Small molecules identified in human blood plasma from people with osteoarthritis

Blood plasma from patients with osteoarthritis was analysed by untargeted liquid chromatography–tandem mass spectrometry. Osteoarthritis is a degenerative joint disease that mostly affects older adults. Compounds were named by matching their fragmentation spectra against reference libraries, so the list covers only molecules with a good library match and not the whole metabolome.

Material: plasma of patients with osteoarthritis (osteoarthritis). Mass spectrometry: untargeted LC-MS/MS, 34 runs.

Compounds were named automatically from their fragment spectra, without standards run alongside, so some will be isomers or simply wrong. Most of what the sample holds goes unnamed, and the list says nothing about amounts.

- Kynurenine; identified in 34 of 34 runs
- Phenylacetylglutamine; identified in 31 of 34 runs
- Arginine; identified in 27 of 34 runs
- Indolelactic acid; identified in 24 of 34 runs
- Cortisol; identified in 20 of 34 runs
- Glycoursodeoxycholic acid; identified in 18 of 34 runs
- Phenylalanyl-tryptophan; identified in 17 of 34 runs
- Hypaphorine; identified in 14 of 34 runs
- Pantothenic acid; identified in 14 of 34 runs
- Glycocholic acid; identified in 8 of 34 runs
- Gabapentin; identified in 5 of 34 runs
- Pantoprazole; identified in 5 of 34 runs
- Dronedarone; identified in 4 of 34 runs
- Enterolactone; identified in 4 of 34 runs
- Losartan carboxylic acid; identified in 4 of 34 runs
- Pantoprazole sulfide; identified in 4 of 34 runs
- 4'-O-Demethyl pantoprazole sulfide; identified in 3 of 34 runs
- 3,4-Dimethoxycinnamic acid; identified in 2 of 34 runs
- 4-Acetamidobenzoic acid; identified in 2 of 34 runs
- Acetyl-sulfamethoxazole; identified in 2 of 34 runs
- Desvenlafaxine; identified in 2 of 34 runs
- N,O-Didesmethylvenlafaxine; identified in 2 of 34 runs
- Riboflavin; identified in 2 of 34 runs

Endogenous metabolites include kynurenine from tryptophan breakdown, phenylacetylglutamine (formed from gut-microbial phenylacetate), cortisol and glycine-conjugated bile acids. Diet also leaves its mark, with enterolactone, a gut-bacterial product of plant lignans. Many entries are medicines or their metabolites, such as pantoprazole and its sulfide forms, gabapentin, losartan carboxylic acid and venlafaxine metabolites. Their presence reflects individual patients' prescriptions, not the disease itself.